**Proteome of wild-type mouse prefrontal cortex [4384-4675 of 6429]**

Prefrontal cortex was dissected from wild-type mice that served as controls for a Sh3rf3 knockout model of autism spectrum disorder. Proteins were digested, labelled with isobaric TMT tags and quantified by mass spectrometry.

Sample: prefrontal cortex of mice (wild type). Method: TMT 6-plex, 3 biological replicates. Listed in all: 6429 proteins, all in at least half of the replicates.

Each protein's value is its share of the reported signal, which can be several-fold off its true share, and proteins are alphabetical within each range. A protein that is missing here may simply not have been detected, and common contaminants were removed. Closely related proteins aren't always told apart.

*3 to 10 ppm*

| gene name | name |
| --- | --- |
| Aass | Alpha-aminoadipic semialdehyde synthase, mitochondrial |
| Aatk | Serine/threonine-protein kinase LMTK1 |
| Abcb9 | ABC-type oligopeptide transporter ABCB9 |
| Abcd2 | ATP-binding cassette sub-family D member 2 |
| Abhd4 | (Lyso)-N-acylphosphatidylethanolamine lipase |
| Abtb3 | Ankyrin repeat- and BTB/POZ domain-containing protein 3 |
| Ache | Acetylcholinesterase |
| Adcy8 | Adenylate cyclase type 8 |
| Adcyap1r1 | Pituitary adenylate cyclase-activating polypeptide type I receptor |
| Adora1 | Adenosine receptor A1 |
| Akt1s1 | Proline-rich AKT1 substrate 1 |
| Amacr | Alpha-methylacyl-CoA racemase |
| Amot | Angiomotin |
| Amt | Aminomethyltransferase, mitochondrial |
| Ankh | Mineralization regulator ANKH |
| Ano10 | Anoctamin-10 |
| Arhgap12 | Rho GTPase-activating protein 12 |
| Arhgdib | Rho GDP-dissociation inhibitor 2 |
| Armcx3 | Armadillo repeat-containing X-linked protein 3 |
| Ash2l | Set1/Ash2 histone methyltransferase complex subunit ASH2 |
| Asph | Aspartyl/asparaginyl beta-hydroxylase |
| Atg4c | Cysteine protease ATG4C |
| Atox1 | Copper transport protein ATOX1 |
| Bag1 | BAG family molecular chaperone regulator 1 |
| Bag3 | BAG family molecular chaperone regulator 3 |
| Baz1b | Tyrosine-protein kinase BAZ1B |
| Bin2 | Bridging integrator 2 |
| Bod1l | Biorientation of chromosomes in cell division protein 1-like 1 |
| Bptf | Bromodomain PHD finger transcription factor |
| Bri3bp | BRI3-binding protein |
| Carmil1 | F-actin-uncapping protein LRRC16A |
| Casp3 | Caspase-3 |
| Cast | Calpastatin |
| Ccdc91 | Coiled-coil domain-containing protein 91 |
| Ccny | Cyclin-Y |
| Cd2ap | CD2-associated protein |
| Cdc23 | Cell division cycle protein 23 homolog |
| Cdh9 | Cadherin-9 |
| Cdk12 | Cyclin-dependent kinase 12 |
| Cep97 | Centrosomal protein of 97 kDa |
| Chd3 | Chromodomain helicase DNA binding protein 3 |
| Cic | Protein capicua homolog |
| Clcnka | Chloride channel protein ClC-Ka |
| Cnot10 | CCR4-NOT transcription complex subunit 10 |
| Cntn6 | Contactin-6 |
| Coa5 | Cytochrome c oxidase assembly factor 5 |
| Coa6 | Cytochrome c oxidase assembly factor 6 homolog |
| Cog2 | Conserved oligomeric Golgi complex subunit 2 |
| Cog3 | Conserved oligomeric Golgi complex subunit 3 |
| Cog5 | Conserved oligomeric Golgi complex subunit 5 |
| Coil | Coilin |
| Col25a1 | Collagen alpha-1(XXV) chain |
| Col4a2 | Collagen alpha-2(IV) chain |
| Col6a1 | Collagen alpha-1(VI) chain |
| Coro6 | Coronin-6 |
| Cplane1 | Ciliogenesis and planar polarity effector 1 |
| Cpne3 | Copine-3 |
| Cpsf2 | Cleavage and polyadenylation specificity factor subunit 2 |
| Creld2 | Protein disulfide isomerase Creld2 |
| Csmd3 | CUB and sushi domain-containing protein 3 |
| Cstf1 | Cleavage stimulation factor subunit 1 |
| Ctps2 | CTP synthase 2 |
| Cwc27 | Spliceosome-associated protein CWC27 homolog |
| D17h6s53e | Uncharacterized protein C6orf47 homolog |
| D3Ertd751e | UPF0462 protein C4orf33 homolog |
| Dact3 | Dapper homolog 3 |
| Daglb | Diacylglycerol lipase-beta |
| Dcaf6 | DDB1- and CUL4-associated factor 6 |
| Dcx | Neuronal migration protein doublecortin |
| Ddrgk1 | DDRGK domain-containing protein 1 |
| Ddx20 | Probable ATP-dependent RNA helicase DDX20 |
| Dennd5b | DENN domain-containing protein 5B |
| Desi1 | Desumoylating isopeptidase 1 |
| Disp2 | Protein dispatched homolog 2 |
| Dock10 | Dedicator of cytokinesis protein 10 |
| Dus3l | tRNA-dihydrouridine(47) synthase [NAD(P)(+)]-like |
| Dynlt3 | Dynein light chain Tctex-type 3 |
| Eef1akmt1 | EEF1A lysine methyltransferase 1 |
| Ehd2 | EH domain-containing protein 2 |
| Enpp4 | Bis(5'-adenosyl)-triphosphatase enpp4 |
| Eogt | EGF domain-specific O-linked N-acetylglucosamine transferase |
| Ep400 | E1A-binding protein p400 |
| Esam | Endothelial cell-selective adhesion molecule |
| Evi5 | Ecotropic viral integration site 5 protein |
| Fam13c | Protein FAM13C |
| Fam168a | Protein FAM168A |
| Fam184a | Family with sequence similarity 184, member A |
| Fam210b | Protein FAM210B, mitochondrial |
| Fam3c | Protein FAM3C |
| Fcho1 | F-BAR domain only protein 1 |
| Fnip1 | Folliculin-interacting protein 1 |
| Fntb | Protein farnesyltransferase subunit beta |
| Fyttd1 | UAP56-interacting factor |
| Gab2 | GRB2-associated-binding protein 2 |
| Gabrd | Gamma-aminobutyric acid receptor subunit delta |
| Gdpgp1 | GDP-D-glucose phosphorylase 1 |
| Get1 | Guided entry of tail-anchored proteins factor 1 |
| Gfer | FAD-linked sulfhydryl oxidase ALR |
| Gjc3 | Gap junction gamma-3 protein |
| Glyr1 | Cytokine-like nuclear factor N-PAC |
| Gna12 | Guanine nucleotide-binding protein subunit alpha-12 |
| Gng10 | Guanine nucleotide-binding protein G(I)/G(S)/G(O) subunit gamma-10 |
| Gpaa1 | GPI-anchor transamidase component GPAA1 |
| Grik2 | Glutamate receptor ionotropic, kainate 2 |
| Grk3 | G protein-coupled receptor kinase 3 |
| Gtf2f1 | General transcription factor IIF subunit 1 |
| Hars2 | Histidine--tRNA ligase, mitochondrial |
| Hax1 | HCLS1-associated protein X-1 |
| Herc2 | E3 ubiquitin-protein ligase HERC2 |
| Hm13 | Signal peptide peptidase |
| Hmgn1 | Non-histone chromosomal protein HMG-14 |
| Hspa13 | Heat shock 70 kDa protein 13 |
| Hspa14 | Heat shock 70 kDa protein 14 |
| Ica1l | Islet cell autoantigen 1-like protein |
| Ip6k1 | Inositol hexakisphosphate kinase 1 |
| Iqcb1 | IQ calmodulin-binding motif-containing protein 1 |
| Itgam | Integrin alpha-M |
| Jak1 | Tyrosine-protein kinase JAK1 |
| Jakmip3 | Janus kinase and microtubule-interacting protein 3 |
| Jam2 | Junctional adhesion molecule B |
| Kcnab1 | Voltage-gated potassium channel subunit beta-1 |
| Kcnb2 | Potassium voltage-gated channel subfamily B member 2 |
| Kcnh7 | Voltage-gated inwardly rectifying potassium channel KCNH7 |
| Kcnq3 | Potassium voltage-gated channel subfamily KQT member 3 |
| Kcnt1 | Potassium channel subfamily T member 1 |
| Klhl3 | Kelch-like protein 3 |
| Lama1 | Laminin subunit alpha-1 |
| Lamtor3 | Ragulator complex protein LAMTOR3 |
| Lhpp | Phospholysine phosphohistidine inorganic pyrophosphate phosphatase |
| Lin7b | Protein lin-7 homolog B |
| Lrrc8c | Volume-regulated anion channel subunit LRRC8C |
| Lurap1 | Leucine rich adaptor protein 1 |
| Lynx1 | Ly-6/neurotoxin-like protein 1 |
| Mad1l1 | Mitotic spindle assembly checkpoint protein MAD1 |
| Maged2 | Melanoma-associated antigen D1 |
| Maip1 | m-AAA protease-interacting protein 1, mitochondrial |
| Mapk8ip1 | C-Jun-amino-terminal kinase-interacting protein 1 |
| Mcoln1 | Mucolipin-1 |
| Mef2d | Myocyte-specific enhancer factor 2D |
| Mfsd4a | Major facilitator superfamily domain-containing protein 4A |
| Micall1 | MICAL-like protein 1 |
| Mpv17 | Mitochondrial inner membrane protein Mpv17 |
| Mrm3 | rRNA methyltransferase 3, mitochondrial |
| Mrpl17 | Large ribosomal subunit protein bL17m |
| Mrpl2 | Large ribosomal subunit protein uL2m |
| Mrpl32 | Large ribosomal subunit protein bL32m |
| Mrpl38 | Large ribosomal subunit protein mL38 |
| Mrpl41 | Large ribosomal subunit protein mL41 |
| Mrpl43 | Large ribosomal subunit protein mL43 |
| Mrpl44 | Large ribosomal subunit protein mL44 |
| Mrps25 | Small ribosomal subunit protein mS25 |
| Mrs2 | Magnesium transporter MRS2 homolog, mitochondrial |
| Mrtfa | Myocardin-related transcription factor A |
| Msto1 | Protein misato homolog 1 |
| Myg1 | MYG1 exonuclease |
| Myrip | Rab effector MyRIP |
| Nab2 | NGFI-A-binding protein 2 |
| Napepld | N-acyl-phosphatidylethanolamine-hydrolyzing phospholipase D |
| Ncbp2as2 | Ncbp2 antisense 2 (head to head) |
| Ncoa1 | Nuclear receptor coactivator 1 |
| Neto1 | Neuropilin and tolloid-like protein 1 |
| Neto2 | Neuropilin and tolloid-like protein 2 |
| Nfix | Nuclear factor 1 X-type |
| Nhsl3 | NHS-like protein 3 |
| Nos1ap | Carboxyl-terminal PDZ ligand of neuronal nitric oxide synthase protein |
| Npdc1 | Neural proliferation differentiation and control protein 1 |
| Npl | N-acetylneuraminate lyase |
| Nr3c1 | Glucocorticoid receptor |
| Nsg1 | Neuronal vesicle trafficking-associated protein 1 |
| Ntmt1 | N-terminal Xaa-Pro-Lys N-methyltransferase 1 |
| Ntpcr | Cancer-related nucleoside-triphosphatase homolog |
| Nubpl | Iron-sulfur cluster transfer protein NUBPL |
| Nup160 | Nuclear pore complex protein Nup160 |
| Olfm3 | Noelin-3 |
| Oprl1 | Nociceptin receptor |
| Orai2 | Protein orai-2 |
| Osbpl2 | Oxysterol-binding protein-related protein 2 |
| Osbpl9 | Oxysterol-binding protein-related protein 9 |
| Otud4 | OTU domain-containing protein 4 |
| Pak6 | Serine/threonine-protein kinase PAK 6 |
| Papss2 | Bifunctional 3'-phosphoadenosine 5'-phosphosulfate synthase 2 |
| Pcmtd1 | Protein-L-isoaspartate O-methyltransferase domain-containing protein 1 |
| Pdcl3 | Phosducin-like protein 3 |
| Pde6d | Retinal rod rhodopsin-sensitive cGMP 3',5'-cyclic phosphodiesterase subunit delta |
| Pdp2 | [Pyruvate dehydrogenase [acetyl-transferring]]-phosphatase 2, mitochondrial |
| Pex5 | Peroxisomal targeting signal 1 receptor |
| Phactr3 | Phosphatase and actin regulator 3 |
| Phyh | Phytanoyl-CoA dioxygenase, peroxisomal |
| Pik3r2 | Phosphatidylinositol 3-kinase regulatory subunit beta |
| Pir | Pirin |
| Pofut2 | GDP-fucose protein O-fucosyltransferase 2 |
| Polr2e | DNA-directed RNA polymerases I, II, and III subunit RPABC1 |
| Ppm1l | Protein phosphatase 1L |
| Ppp1r37 | Protein phosphatase 1 regulatory subunit 37 |
| Ppp1r8 | Nuclear inhibitor of protein phosphatase 1 |
| Prcc | Papillary Renal Cell carcinoma (Translocation-associated) |
| Prelid3a | PRELI domain containing protein 3A |
| Prp4k | Serine/threonine-protein kinase PRP4 homolog |
| Prr7 | Proline-rich protein 7 |
| Prrt1 | Proline-rich transmembrane protein 1 |
| Prune2 | Protein prune homolog 2 |
| Psme2 | Proteasome activator complex subunit 2 |
| Psme3ip1 | PSME3-interacting protein |
| Ptdss1 | Phosphatidylserine synthase 1 |
| Ptprn | Receptor-type tyrosine-protein phosphatase-like N |
| Ptprt | Receptor-type tyrosine-protein phosphatase T |
| Q9CWU4 | UPF0690 protein C1orf52 homolog |
| Qtrt1 | Queuine tRNA-ribosyltransferase catalytic subunit 1 |
| Rai14 | Ankycorbin |
| Ranbp10 | Ran-binding protein 10 |
| Rars2 | Probable arginine--tRNA ligase, mitochondrial |
| Rbbp6 | E3 ubiquitin-protein ligase RBBP6 |
| Rbm15 | RNA-binding protein 15 |
| Rictor | Rapamycin-insensitive companion of mTOR |
| Rims3 | Regulating synaptic membrane exocytosis protein 3 |
| Rnf126 | E3 ubiquitin-protein ligase RNF126 |
| Rnf157 | E3 ubiquitin ligase Rnf157 |
| Rnf31 | E3 ubiquitin-protein ligase RNF31 |
| Rsl1d1 | Ribosomal L1 domain-containing protein 1 |
| S100a10 | Protein S100-A10 |
| Sap30bp | SAP30-binding protein |
| Sardh | Sarcosine dehydrogenase, mitochondrial |
| Scamp4 | Secretory carrier-associated membrane protein 4 |
| Scfd2 | Sec1 family domain-containing protein 2 |
| Scg5 | Neuroendocrine protein 7B2 |
| Scpep1 | Retinoid-inducible serine carboxypeptidase |
| Sdf4 | 45 kDa calcium-binding protein |
| Sec14l1 | SEC14-like protein 1 |
| Sec24a | Protein transport protein Sec24A |
| Sec61a2 | Protein transport protein Sec61 subunit alpha isoform 2 |
| Senp8 | Sentrin-specific protease 8 |
| Serac1 | Protein SERAC1 |
| Serpinf2 | Alpha-2-antiplasmin |
| Sf3b4 | Splicing factor 3B subunit 4 |
| Sf3b6 | Splicing factor 3B subunit 6 |
| Sh3rf1 | E3 ubiquitin-protein ligase SH3RF1 |
| Shtn1 | Shootin-1 |
| Sipa1l2 | Signal-induced proliferation-associated 1-like protein 2 |
| Slc1a1 | Excitatory amino acid transporter 3 |
| Slc20a2 | Sodium-dependent phosphate transporter 2 |
| Slc22a17 | Solute carrier family 22 member 17 |
| Slc25a40 | Mitochondrial glutathione transporter SLC25A40 |
| Slc33a1 | Acetyl-coenzyme A transporter 1 |
| Slc39a7 | Zinc transporter SLC39A7 |
| Slc6a4 | Sodium-dependent serotonin transporter |
| Slc7a1 | High affinity cationic amino acid transporter 1 |
| Slc7a5 | Large neutral amino acids transporter small subunit 1 |
| Smad2 | Mothers against decapentaplegic homolog 2 |
| Smg6 | Telomerase-binding protein EST1A |
| Smndc1 | Survival of motor neuron-related-splicing factor 30 |
| Snapin | SNARE-associated protein Snapin |
| Sorcs1 | VPS10 domain-containing receptor SorCS1 |
| Stat3 | Signal transducer and activator of transcription 3 |
| Stat5b/Stat5a | Signal transducer and activator of transcription 5B |
| Stk26 | Serine/threonine-protein kinase 26 |
| Strada | STE20-related kinase adapter protein alpha |
| Strip2 | Striatin-interacting proteins 2 |
| Susd2 | Sushi domain-containing protein 2 |
| Swap70 | Switch-associated protein 70 |
| Tbl2 | Transducin beta-like protein 2 |
| Tgfbrap1 | Transforming growth factor-beta receptor-associated protein 1 |
| Thumpd3 | tRNA (guanine(6)-N(2))-methyltransferase THUMP3 |
| Tinagl1 | Tubulointerstitial nephritis antigen-like |
| Tmeff1 | Tomoregulin-1 |
| Tmem87a | Transmembrane protein 87A |
| Tmppe | Transmembrane protein with metallophosphoesterase domain |
| Tns3 | Tensin-3 |
| Tomm40l | Mitochondrial import receptor subunit TOM40B |
| Tph2 | Tryptophan 5-hydroxylase 2 |
| Trappc2l | Trafficking protein particle complex subunit 2-like protein |
| Trappc5 | Trafficking protein particle complex subunit 5 |
| Triap1 | TP53-regulated inhibitor of apoptosis 1 |
| Ttc39c | Tetratricopeptide repeat protein 39C |
| Tub | Tubby protein |
| Txndc9 | Thioredoxin domain-containing protein 9 |
| Unc45a | Protein unc-45 homolog A |
| Use1 | Vesicle transport protein USE1 |
| Usp13 | Ubiquitin carboxyl-terminal hydrolase 13 |
| Usp39 | Ubiquitin carboxyl-terminal hydrolase 39 |
| Vps39 | Vam6/Vps39-like protein |
| Wdr5 | WD repeat-containing protein 5 |
| Wnk3 | Serine/threonine-protein kinase WNK3 |
| Xpot | Exportin-T |
| Ybx1 | Y-box-binding protein 1 |
| Yes1 | Tyrosine-protein kinase Yes |
| Yipf5 | Protein YIPF5 |
| Zc3h14 | Zinc finger CCCH domain-containing protein 14 |
| Zc3hc1 | Zinc finger C3HC-type protein 1 |
| Zfand5 | AN1-type zinc finger protein 5 |
| Zfyve26 | Zinc finger FYVE domain-containing protein 26 |
| Znf598 | E3 ubiquitin-protein ligase ZNF598 |
| Zw10 | Centromere/kinetochore protein zw10 homolog |